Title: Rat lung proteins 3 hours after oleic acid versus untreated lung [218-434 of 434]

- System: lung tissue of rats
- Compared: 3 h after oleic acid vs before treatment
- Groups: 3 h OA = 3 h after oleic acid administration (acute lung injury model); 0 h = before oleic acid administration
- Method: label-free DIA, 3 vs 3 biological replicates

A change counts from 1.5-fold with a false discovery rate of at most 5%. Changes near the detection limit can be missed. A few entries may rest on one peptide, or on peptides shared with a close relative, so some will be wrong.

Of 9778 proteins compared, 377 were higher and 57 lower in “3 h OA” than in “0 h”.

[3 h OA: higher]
{"gene": "Masp1", "fold change": "3.7×", "replicates agreeing": "3/3"}
{"gene": "Cfhr1", "fold change": "3.7×", "replicates agreeing": "3/3"}
{"gene": "Retnlg", "fold change": "3.7×", "replicates agreeing": "3/3"}
{"gene": "Cpn1", "fold change": "3.7×", "replicates agreeing": "3/3"}
{"gene": "Slc2a3", "fold change": "3.7×", "replicates agreeing": "3/3"}
{"gene": "Igf1", "fold change": "3.7×", "replicates agreeing": "3/3"}
{"gene": "Tsku", "fold change": "3.7×", "replicates agreeing": "3/3"}
{"gene": "Ttr", "fold change": "3.7×", "replicates agreeing": "3/3"}
{"gene": "Fcn1", "fold change": "3.7×", "replicates agreeing": "3/3"}
{"gene": "Mbl2", "fold change": "3.7×", "replicates agreeing": "3/3"}
{"gene": "Chaf1b", "fold change": "3.6×", "replicates agreeing": "2/2"}
{"gene": "Igg-2a", "fold change": "3.6×", "replicates agreeing": "3/3"}
{"gene": "Tcn2", "fold change": "3.6×", "replicates agreeing": "3/3"}
{"gene": "C1qa", "fold change": "3.6×", "replicates agreeing": "3/3"}
{"gene": "F2", "fold change": "3.6×", "replicates agreeing": "3/3"}
{"gene": "Serpind1", "fold change": "3.6×", "replicates agreeing": "3/3"}
{"gene": "Apcs", "fold change": "3.6×", "replicates agreeing": "3/3"}
{"gene": "Sell", "fold change": "3.5×", "replicates agreeing": "3/3"}
{"gene": "Apoe", "fold change": "3.5×", "replicates agreeing": "3/3"}
{"gene": "Pros1", "fold change": "3.5×", "replicates agreeing": "3/3"}
{"gene": "Clu", "fold change": "3.5×", "replicates agreeing": "3/3"}
{"gene": "Cfd", "fold change": "3.5×", "replicates agreeing": "3/3"}
{"gene": "Rsf1", "fold change": "3.5×", "replicates agreeing": "3/3"}
{"gene": "S100a8", "fold change": "3.5×", "replicates agreeing": "3/3"}
{"gene": "Jchain", "fold change": "3.5×", "replicates agreeing": "3/3"}
{"gene": "F13b", "fold change": "3.4×", "replicates agreeing": "3/3"}
{"gene": "Pla2g7", "fold change": "3.4×", "replicates agreeing": "3/3"}
{"gene": "Pf4", "fold change": "3.4×", "replicates agreeing": "3/3"}
{"gene": "Masp2", "fold change": "3.4×", "replicates agreeing": "3/3"}
{"gene": "Hmox1", "fold change": "3.4×", "replicates agreeing": "3/3"}
{"gene": "Hk3", "fold change": "3.4×", "replicates agreeing": "3/3"}
{"gene": "Serpina4", "fold change": "3.4×", "replicates agreeing": "3/3"}
{"gene": "LOC100911413", "fold change": "3.3×", "replicates agreeing": "3/3"}
{"gene": "Noct", "fold change": "3.3×", "replicates agreeing": "3/3"}
{"gene": "Cebpd", "fold change": "3.3×", "replicates agreeing": "3/3"}
{"gene": "Lipo1", "fold change": "3.2×", "replicates agreeing": "3/3"}
{"gene": "Tnfrsf1b", "fold change": "3.2×", "replicates agreeing": "3/3"}
{"gene": "Rab44", "fold change": "3.2×", "replicates agreeing": "3/3"}
{"gene": "Ncf4", "fold change": "3.2×", "replicates agreeing": "3/3"}
{"gene": "C1qb", "fold change": "3.1×", "replicates agreeing": "3/3"}
{"gene": "Adgrg3", "fold change": "3.1×", "replicates agreeing": "3/3"}
{"gene": "Topbp1", "fold change": "3.1×", "replicates agreeing": "2/2"}
{"gene": "F7", "fold change": "3×", "replicates agreeing": "3/3"}
{"gene": "Plaur", "fold change": "3×", "replicates agreeing": "3/3"}
{"gene": "C1r", "fold change": "3×", "replicates agreeing": "3/3"}
{"gene": "C1s", "fold change": "3×", "replicates agreeing": "3/3"}
{"gene": "Ambp", "fold change": "3×", "replicates agreeing": "3/3"}
{"gene": "Lbp", "fold change": "3×", "replicates agreeing": "3/3"}
{"gene": "Emb", "fold change": "2.9×", "replicates agreeing": "3/3"}
{"gene": "Clec12a", "fold change": "2.9×", "replicates agreeing": "3/3"}
{"gene": "Cp", "fold change": "2.9×", "replicates agreeing": "3/3"}
{"gene": "Itga2b", "fold change": "2.9×", "replicates agreeing": "3/3"}
{"gene": "Adam8", "fold change": "2.8×", "replicates agreeing": "3/3"}
{"gene": "Bmx", "fold change": "2.8×", "replicates agreeing": "3/3"}
{"gene": "Atrn", "fold change": "2.8×", "replicates agreeing": "3/3"}
{"gene": "Proc", "fold change": "2.8×", "replicates agreeing": "3/3"}
{"gene": "Obp3", "fold change": "2.8×", "replicates agreeing": "3/3"}
{"gene": "Lst1", "fold change": "2.8×", "replicates agreeing": "3/3"}
{"gene": "F3", "fold change": "2.8×", "replicates agreeing": "3/3"}
{"gene": "Gp1bb", "fold change": "2.8×", "replicates agreeing": "3/3"}
{"gene": "F5", "fold change": "2.8×", "replicates agreeing": "3/3"}
{"gene": "Cyp4f3", "fold change": "2.8×", "replicates agreeing": "3/3"}
{"gene": "Slc11a2", "fold change": "2.8×", "replicates agreeing": "3/3"}
{"gene": "B3gnt2", "fold change": "2.7×", "replicates agreeing": "3/3"}
{"gene": "Angptl3", "fold change": "2.7×", "replicates agreeing": "3/3"}
{"gene": "Pfkfb4", "fold change": "2.6×", "replicates agreeing": "3/3"}
{"gene": "Cfhr2l1", "fold change": "2.6×", "replicates agreeing": "3/3"}
{"gene": "Itgb2", "fold change": "2.6×", "replicates agreeing": "3/3"}
{"gene": "ENSRNOG00000066785", "fold change": "2.6×", "replicates agreeing": "3/3"}
{"gene": "Slc43a1", "fold change": "2.6×", "replicates agreeing": "3/3"}
{"gene": "Il1rn", "fold change": "2.6×", "replicates agreeing": "3/3"}
{"gene": "Il1rap", "fold change": "2.6×", "replicates agreeing": "3/3"}
{"gene": "C5ar1", "fold change": "2.6×", "replicates agreeing": "3/3"}
{"gene": "P01883", "fold change": "2.5×", "replicates agreeing": "3/3"}
{"gene": "Klf11", "fold change": "2.5×", "replicates agreeing": "2/2"}
{"gene": "Ccn2", "fold change": "2.5×", "replicates agreeing": "3/3"}
{"gene": "Gp1ba", "fold change": "2.5×", "replicates agreeing": "3/3"}
{"gene": "Ncf2", "fold change": "2.5×", "replicates agreeing": "3/3"}
{"gene": "Cybb", "fold change": "2.5×", "replicates agreeing": "3/3"}
{"gene": "Msrb1", "fold change": "2.4×", "replicates agreeing": "3/3"}
{"gene": "Alox12", "fold change": "2.4×", "replicates agreeing": "3/3"}
{"gene": "Itgb7", "fold change": "2.4×", "replicates agreeing": "3/3"}
{"gene": "Rhag", "fold change": "2.3×", "replicates agreeing": "3/3"}
{"gene": "Prg4", "fold change": "2.3×", "replicates agreeing": "3/3"}
{"gene": "F9", "fold change": "2.3×", "replicates agreeing": "3/3"}
{"gene": "Uhrf1", "fold change": "2.3×", "replicates agreeing": "3/3"}
{"gene": "Cyp4x1", "fold change": "2.3×", "replicates agreeing": "2/2"}
{"gene": "Ncf1", "fold change": "2.3×", "replicates agreeing": "3/3"}
{"gene": "Slc36a1", "fold change": "2.3×", "replicates agreeing": "3/3"}
{"gene": "Tlr2", "fold change": "2.3×", "replicates agreeing": "3/3"}
{"gene": "Sfn", "fold change": "2.2×", "replicates agreeing": "3/3"}
{"gene": "Kel", "fold change": "2.2×", "replicates agreeing": "3/3"}
{"gene": "Lrrc32", "fold change": "2.2×", "replicates agreeing": "3/3"}
{"gene": "Clec1b", "fold change": "2.2×", "replicates agreeing": "3/3"}
{"gene": "Hbe2", "fold change": "2.2×", "replicates agreeing": "3/3"}
{"gene": "Glrx", "fold change": "2.2×", "replicates agreeing": "3/3"}
{"gene": "Maff", "fold change": "2.2×", "replicates agreeing": "3/3"}
{"gene": "Adamts1", "fold change": "2.2×", "replicates agreeing": "3/3"}
{"gene": "Csf1", "fold change": "2.2×", "replicates agreeing": "3/3"}
{"gene": "Fanci", "fold change": "2.2×", "replicates agreeing": "3/3"}
{"gene": "Rps6ka2", "fold change": "2.2×", "replicates agreeing": "3/3"}
{"gene": "Itgb3", "fold change": "2.2×", "replicates agreeing": "3/3"}
{"gene": "Mpeg1", "fold change": "2.2×", "replicates agreeing": "3/3"}
{"gene": "Clec11a", "fold change": "2.1×", "replicates agreeing": "3/3"}
{"gene": "Mgp", "fold change": "2.1×", "replicates agreeing": "3/3"}
{"gene": "Zbtb16", "fold change": "2.1×", "replicates agreeing": "3/3"}
{"gene": "Selp", "fold change": "2.1×", "replicates agreeing": "3/3"}
{"gene": "Cdkn1a", "fold change": "2.1×", "replicates agreeing": "3/3"}
{"gene": "Ggh", "fold change": "2.1×", "replicates agreeing": "3/3"}
{"gene": "F13a1", "fold change": "2×", "replicates agreeing": "3/3"}
{"gene": "P11517", "fold change": "2×", "replicates agreeing": "3/3"}
{"gene": "Per1", "fold change": "2×", "replicates agreeing": "3/3"}
{"gene": "Apom", "fold change": "2×", "replicates agreeing": "3/3"}
{"gene": "Macir", "fold change": "2×", "replicates agreeing": "3/3"}
{"gene": "Myo1f", "fold change": "2×", "replicates agreeing": "3/3"}
{"gene": "Rgs14", "fold change": "2×", "replicates agreeing": "3/3"}
{"gene": "Serpinb10", "fold change": "2×", "replicates agreeing": "3/3"}
{"gene": "Card9", "fold change": "2×", "replicates agreeing": "3/3"}
{"gene": "Slc4a1", "fold change": "2×", "replicates agreeing": "3/3"}
{"gene": "Aoah", "fold change": "2×", "replicates agreeing": "3/3"}
{"gene": "Il4r", "fold change": "2×", "replicates agreeing": "3/3"}
{"gene": "Spta1", "fold change": "1.9×", "replicates agreeing": "3/3"}
{"gene": "Klf6", "fold change": "1.9×", "replicates agreeing": "3/3"}
{"gene": "Skap2", "fold change": "1.9×", "replicates agreeing": "3/3"}
{"gene": "Slc14a1", "fold change": "1.9×", "replicates agreeing": "3/3"}
{"gene": "Csf2ra", "fold change": "1.9×", "replicates agreeing": "3/3"}
{"gene": "Thbs1", "fold change": "1.9×", "replicates agreeing": "3/3"}
{"gene": "Hbe1l-ps1", "fold change": "1.9×", "replicates agreeing": "3/3"}
{"gene": "Rhd", "fold change": "1.9×", "replicates agreeing": "3/3"}
{"gene": "Mmp19", "fold change": "1.9×", "replicates agreeing": "3/3"}
{"gene": "Snrnp35", "fold change": "1.9×", "replicates agreeing": "3/3"}
{"gene": "Bid", "fold change": "1.9×", "replicates agreeing": "3/3"}
{"gene": "Stom", "fold change": "1.9×", "replicates agreeing": "3/3"}
{"gene": "Pfkfb3", "fold change": "1.9×", "replicates agreeing": "3/3"}
{"gene": "Gca", "fold change": "1.9×", "replicates agreeing": "3/3"}
{"gene": "Sptb", "fold change": "1.9×", "replicates agreeing": "3/3"}
{"gene": "Steap4", "fold change": "1.9×", "replicates agreeing": "3/3"}
{"gene": "Chst12", "fold change": "1.9×", "replicates agreeing": "3/3"}
{"gene": "Pilra", "fold change": "1.8×", "replicates agreeing": "3/3"}
{"gene": "Ank1", "fold change": "1.8×", "replicates agreeing": "3/3"}
{"gene": "Epb42", "fold change": "1.8×", "replicates agreeing": "3/3"}
{"gene": "Arrb2", "fold change": "1.8×", "replicates agreeing": "3/3"}
{"gene": "Fgd3", "fold change": "1.8×", "replicates agreeing": "3/3"}
{"gene": "Pygl", "fold change": "1.8×", "replicates agreeing": "3/3"}
{"gene": "Smpdl3a", "fold change": "1.8×", "replicates agreeing": "3/3"}
{"gene": "Fgl2", "fold change": "1.8×", "replicates agreeing": "3/3"}
{"gene": "Fcgr1a", "fold change": "1.8×", "replicates agreeing": "3/3"}
{"gene": "Fn1", "fold change": "1.8×", "replicates agreeing": "3/3"}
{"gene": "Fcgr3", "fold change": "1.8×", "replicates agreeing": "3/3"}
{"gene": "Dok3", "fold change": "1.8×", "replicates agreeing": "3/3"}
{"gene": "Rpl4-ps1", "fold change": "1.8×", "replicates agreeing": "3/3"}
{"gene": "Plcb2", "fold change": "1.8×", "replicates agreeing": "3/3"}
{"gene": "Pstpip1", "fold change": "1.8×", "replicates agreeing": "3/3"}
{"gene": "Ifrd1", "fold change": "1.7×", "replicates agreeing": "3/3"}
{"gene": "Mob3a", "fold change": "1.7×", "replicates agreeing": "3/3"}
{"gene": "Parvg", "fold change": "1.7×", "replicates agreeing": "3/3"}
{"gene": "Naip6", "fold change": "1.7×", "replicates agreeing": "3/3"}
{"gene": "Hba1", "fold change": "1.7×", "replicates agreeing": "3/3"}
{"gene": "Irf5", "fold change": "1.7×", "replicates agreeing": "3/3"}
{"gene": "Ptpn7", "fold change": "1.7×", "replicates agreeing": "3/3"}
{"gene": "Abcg2", "fold change": "1.7×", "replicates agreeing": "3/3"}
{"gene": "Plek", "fold change": "1.7×", "replicates agreeing": "3/3"}
{"gene": "Bpgm", "fold change": "1.7×", "replicates agreeing": "3/3"}
{"gene": "Ccdc88b", "fold change": "1.7×", "replicates agreeing": "3/3"}
{"gene": "Myo1g", "fold change": "1.7×", "replicates agreeing": "3/3"}
{"gene": "Sema7a", "fold change": "1.7×", "replicates agreeing": "3/3"}
{"gene": "Tgfbi", "fold change": "1.7×", "replicates agreeing": "3/3"}
{"gene": "Cd300a", "fold change": "1.7×", "replicates agreeing": "3/3"}
{"gene": "Rasgrp4", "fold change": "1.7×", "replicates agreeing": "3/3"}
{"gene": "Rgs18", "fold change": "1.7×", "replicates agreeing": "3/3"}
{"gene": "Arhgdib", "fold change": "1.7×", "replicates agreeing": "3/3"}
{"gene": "Ercc6l", "fold change": "1.7×", "replicates agreeing": "3/3"}
{"gene": "G6pdx", "fold change": "1.7×", "replicates agreeing": "3/3"}
{"gene": "Samsn1", "fold change": "1.7×", "replicates agreeing": "3/3"}
{"gene": "Tlr7", "fold change": "1.7×", "replicates agreeing": "3/3"}
{"gene": "Fermt3", "fold change": "1.7×", "replicates agreeing": "3/3"}
{"gene": "Il6r", "fold change": "1.7×", "replicates agreeing": "3/3"}
{"gene": "Tcirg1", "fold change": "1.7×", "replicates agreeing": "3/3"}
{"gene": "Q5BK39", "fold change": "1.7×", "replicates agreeing": "3/3"}
{"gene": "Ptprj", "fold change": "1.7×", "replicates agreeing": "3/3"}
{"gene": "Tnip2", "fold change": "1.6×", "replicates agreeing": "3/3"}
{"gene": "Rnaset2", "fold change": "1.6×", "replicates agreeing": "3/3"}
{"gene": "Slc40a1", "fold change": "1.6×", "replicates agreeing": "3/3"}
{"gene": "Apobr", "fold change": "1.6×", "replicates agreeing": "3/3"}
{"gene": "Wdr75", "fold change": "1.6×", "replicates agreeing": "3/3"}
{"gene": "Mthfd2", "fold change": "1.6×", "replicates agreeing": "3/3"}
{"gene": "Nckap1l", "fold change": "1.6×", "replicates agreeing": "3/3"}
{"gene": "Abhd2", "fold change": "1.6×", "replicates agreeing": "3/3"}
{"gene": "Litaf", "fold change": "1.6×", "replicates agreeing": "3/3"}
{"gene": "Hbb", "fold change": "1.6×", "replicates agreeing": "3/3"}
{"gene": "Slc35f6", "fold change": "1.6×", "replicates agreeing": "3/3"}
{"gene": "Gmfg", "fold change": "1.6×", "replicates agreeing": "3/3"}
{"gene": "Gp5", "fold change": "1.6×", "replicates agreeing": "3/3"}
{"gene": "Slc16a1", "fold change": "1.6×", "replicates agreeing": "3/3"}
{"gene": "Rfesd", "fold change": "1.6×", "replicates agreeing": "3/3"}
{"gene": "Coro1a", "fold change": "1.6×", "replicates agreeing": "3/3"}
{"gene": "Man1a1", "fold change": "1.6×", "replicates agreeing": "3/3"}
{"gene": "Lcp1", "fold change": "1.6×", "replicates agreeing": "3/3"}
{"gene": "Cd274", "fold change": "1.6×", "replicates agreeing": "3/3"}
{"gene": "Dsp", "fold change": "1.6×", "replicates agreeing": "3/3"}
{"gene": "Ptprc", "fold change": "1.6×", "replicates agreeing": "3/3"}
{"gene": "Ostm1", "fold change": "1.6×", "replicates agreeing": "3/3"}
{"gene": "Sf3b6", "fold change": "1.6×", "replicates agreeing": "3/3"}
{"gene": "Osmr", "fold change": "1.6×", "replicates agreeing": "3/3"}
{"gene": "Cd68", "fold change": "1.6×", "replicates agreeing": "3/3"}
{"gene": "Crybg1", "fold change": "1.6×", "replicates agreeing": "3/3"}
{"gene": "Nlrc4", "fold change": "1.5×", "replicates agreeing": "3/3"}
{"gene": "Pld4", "fold change": "1.5×", "replicates agreeing": "3/3"}
{"gene": "Arhgap45", "fold change": "1.5×", "replicates agreeing": "3/3"}
{"gene": "Bin2", "fold change": "1.5×", "replicates agreeing": "3/3"}
{"gene": "Abcb1", "fold change": "1.5×", "replicates agreeing": "3/3"}
{"gene": "Gsap", "fold change": "1.5×", "replicates agreeing": "3/3"}
{"gene": "Gpi", "fold change": "1.5×", "replicates agreeing": "3/3"}
{"gene": "Psap", "fold change": "1.5×", "replicates agreeing": "3/3"}
{"gene": "Ehhadh", "fold change": "1.5×", "replicates agreeing": "3/3"}
{"gene": "Plec", "fold change": "1.5×", "replicates agreeing": "3/3"}
{"gene": "Clec10a", "fold change": "1.5×", "replicates agreeing": "3/3"}